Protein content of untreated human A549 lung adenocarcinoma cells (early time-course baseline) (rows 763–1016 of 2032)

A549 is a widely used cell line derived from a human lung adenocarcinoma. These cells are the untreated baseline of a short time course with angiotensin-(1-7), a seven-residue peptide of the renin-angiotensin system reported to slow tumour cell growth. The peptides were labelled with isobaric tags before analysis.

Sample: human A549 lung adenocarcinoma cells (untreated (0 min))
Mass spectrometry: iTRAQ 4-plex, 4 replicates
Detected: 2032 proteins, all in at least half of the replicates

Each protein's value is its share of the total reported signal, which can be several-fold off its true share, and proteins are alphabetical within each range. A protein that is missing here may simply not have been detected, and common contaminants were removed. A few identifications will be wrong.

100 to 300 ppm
ABCC1 [P33527]; ACAT2 [Q9BWD1]; ACIN1 [Q9UKV3]; ACO2 [Q99798]; ACOT7 [O00154]; ACSL3 [O95573]; AK2 [P54819]; ALDH18A1 [P54886]; ANP32E [Q9BTT0]; AP2M1 [Q96CW1]; APRT [P07741]; ARHGAP1 [Q07960]; ARL6IP1 [Q15041]; ARPC2 [O15144]; ARPC5 [O15511]; ATP1B3 [P54709]; ATP5F1D [P30049]; ATP5F1EP2/ATP5F1E [Q5VTU8]; ATP5IF1 [Q9UII2]; ATP5MG [O75964]; ATP5PB [P24539]; ATP6V1C1 [P21283]; BANF1 [O75531].
BLVRB [P30043]; BUB3 [O43684]; BZW1 [Q7L1Q6]; CAPN1 [P07384]; CBX3 [Q13185]; CD151 [P48509]; CDK1 [P06493]; CHD4 [Q14839]; CHMP4B [Q9H444]; CIAPIN1 [Q6FI81]; CKAP5 [Q14008]; CLTB [P09497]; CNPY2 [Q9Y2B0]; COPS2 [P61201]; COPZ1 [P61923]; COX4I1 [P13073]; COX5B [P10606]; COX7C [P15954]; CPNE1 [Q99829]; CPSF6 [Q16630]; CRYZ [Q08257]; CSTB [P04080]; CTSB [P07858].
DAZAP1 [Q96EP5]; DBNL [Q9UJU6]; DCTN1 [Q14203]; DDT/DDTL [P30046]; DDX27 [Q96GQ7]; DDX6 [P26196]; DECR1 [Q16698]; DEK [P35659]; DNAJA2 [O60884]; DNAJC9 [Q8WXX5]; DNM1L [O00429]; DPP3 [Q9NY33]; DPY30 [Q9C005]; ECPAS [Q5VYK3]; EDF1 [O60869]; EEA1 [Q15075]; EGFR [P00533]; EIF1 [P41567]; EIF1AX/EIF1AY [P47813]; EIF3H [O15372]; EIF3J [O75822]; EIF6 [P56537]; ELOB [Q15370].
EPB41L1 [Q9H4G0]; EPHX1 [P07099]; ERGIC1 [Q969X5]; ERH [P84090]; ETF1 [P62495]; FDPS [P14324]; FEN1 [P39748]; FHL2 [Q14192]; FTSJ3 [Q8IY81]; FXR1 [P51114]; GALNT2 [Q10471]; GATD3 [P0DPI2]; GCLM [P48507]; GFPT1 [Q06210]; GFPT2 [O94808]; GLRX [P35754]; GLRX3 [O76003]; GMFB [P60983]; GNAI3 [P08754]; GNS [P15586]; GOT1 [P17174]; GRN [P28799]; GSS [P48637].
GTF2I [P78347]; H3C15/H3-4/H3C1/… [Q71DI3]; HDAC1/HDAC2 [Q13547]; HEBP1 [Q9NRV9]; HGS [O14964]; HINT2 [Q9BX68]; HK1 [P19367]; HLA-A [P04439]; HSD17B10 [Q99714]; HSDL2 [Q6YN16]; HSPA4L [O95757]; INF2 [Q27J81]; IPO4 [Q8TEX9]; JPT1 [Q9UK76]; KPNA4 [O00629]; LARP1 [Q6PKG0]; LETM1 [O95202]; LGALS3 [P17931]; LPP [Q93052]; LSM14A [Q8ND56]; LUC7L3 [O95232]; M6PR [P20645]; MAP2K2 [P36507].
MCM2 [P49736]; ME1 [P48163]; MID1 [O15344]; MKI67 [P46013]; MPST [P25325]; MSH2 [P43246]; MTPN [P58546]; MYO1B [O43795]; NAA50 [Q9GZZ1]; NAPA [P54920]; NAXE [Q8NCW5]; NCEH1 [Q6PIU2]; NDUFA5 [Q16718]; NDUFS1 [P28331]; NEDD8 [Q15843]; NHP2 [Q9NX24]; NMT1 [P30419]; NUCB1 [Q02818]; NUDT21 [O43809]; NUP93 [Q8N1F7]; OAT [P04181]; PACSIN2 [Q9UNF0]; PAK2 [Q13177].
PAN2 [Q504Q3]; PDHA1 [P08559]; PEA15 [Q15121]; PEPD [P12955]; PFDN1 [O60925]; PFDN4 [Q9NQP4]; PGAM5 [Q96HS1]; PGLS [O95336]; PMM2 [O15305]; PPID [Q08752]; PPP1CB [P62140]; PPP1R12A [O14974]; PPP1R14B [Q96C90]; PRKAR1A [P10644]; PRMT5 [O14744]; PRPF19 [Q9UMS4]; PRPF40A [O75400]; PRPS1 [P60891]; PSAT1 [Q9Y617]; PSMA4 [P25789]; PSMA5 [P28066]; PSMB3 [P49720]; PSMD12 [O00232].
PSMD4 [P55036]; PSMD7 [P51665]; PSPC1 [Q8WXF1]; PTBP3 [O95758]; PYGL [P06737]; RAB14 [P61106]; RAB39A/RAB6B/RAB6A [Q14964]; RAB5C [P51148]; RAD23B [P54727]; RAD50 [Q92878]; RAE1 [P78406]; RAI14 [Q9P0K7]; RBM39 [Q14498]; RBM4/RBM4B [Q9BWF3]; RBM8A [Q9Y5S9]; RCC2 [Q9P258]; REEP5 [Q00765]; RHOG [P84095]; RNF213 [Q63HN8]; RPL29 [P47914]; RPL30 [P62888]; RPL32 [P62910]; RPL35A [P18077].
RPLP1 [P05386]; RPS15 [P62841]; RRP12 [Q5JTH9]; RRS1 [Q15050]; SAFB [Q15424]; SAP18 [O00422]; SART1 [O43290]; SBDS [Q9Y3A5]; SCAMP3 [O14828]; SCRN1 [Q12765]; SEC13 [P55735]; SEC22B [O75396]; SEC62 [Q99442]; SERPINE1 [P05121]; SGTA [O43765]; SH3BGRL3 [Q9H299]; SH3KBP1 [Q96B97]; SHARPIN [Q9H0F6]; SLC1A5 [Q15758]; SLC25A13 [Q9UJS0]; SLC25A24 [Q6NUK1]; SMARCA5 [O60264]; SMC2 [O95347].
SMC3 [Q9UQE7]; SMS [P52788]; SMU1 [Q2TAY7]; SNRPD2 [P62316]; SNX1 [Q13596]; SNX3 [O60493]; SNX6 [Q9UNH7]; SORD [Q00796]; SPAG9 [O60271]; SPR [P35270]; SQSTM1 [Q13501]; SRC/YES1 [P12931]; SRP54 [P61011]; SRP72 [O76094]; SSBP1 [Q04837]; STAT1 [P42224]; STAU1 [O95793]; SUB1 [P53999]; SUCLG2 [Q96I99]; SYNE2 [Q8WXH0]; TCERG1 [O14776]; TFG [Q92734]; TIMM13 [Q9Y5L4].
TLN2 [Q9Y4G6]; TMED9 [Q9BVK6]; TNS3 [Q68CZ2]; TOMM40 [O96008]; TRIM16/TRIM16L [O95361]; TRMT112 [Q9UI30]; TUBA1C [Q9BQE3]; TUBA4A [P68366]; TXNDC17 [Q9BRA2]; TXNL1 [O43396]; U2SURP [O15042]; UBAP2L [Q14157]; UBE2V2/UBE2V1 [Q15819]; UBTF [P17480]; UNC45A [Q9H3U1]; UPF1 [Q92900]; UQCRB [P14927]; UQCRFS1/UQCRFS1P1 [P47985]; VAPA [Q9P0L0]; VASP [P50552]; VAT1 [Q99536]; YTHDF3 [Q7Z739]; ZC3H15 [Q8WU90].
ZNF638 [Q14966].